## SCO3197 – 1-phosphofructokinase, Streptomyces coelicolor

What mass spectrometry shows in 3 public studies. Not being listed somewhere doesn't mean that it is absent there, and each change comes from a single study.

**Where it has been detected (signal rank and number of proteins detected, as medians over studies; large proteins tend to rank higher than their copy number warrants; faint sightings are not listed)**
cultured cells; no. 650 of 1800 (2 studies, 450 to 850)

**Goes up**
strain 2H1I vs wild type — Streptomyces coelicolor colonies grown on SFM agar — 1.8× (n=3)
strain 8H1B vs wild type — Streptomyces coelicolor colonies grown on SFM agar — 1.7× (n=3)
strain 9H1A vs wild type — Streptomyces coelicolor colonies grown on SFM agar — 1.7× (n=3)
strain 9H1B vs wild type — Streptomyces coelicolor colonies grown on SFM agar — 2.1× (n=3)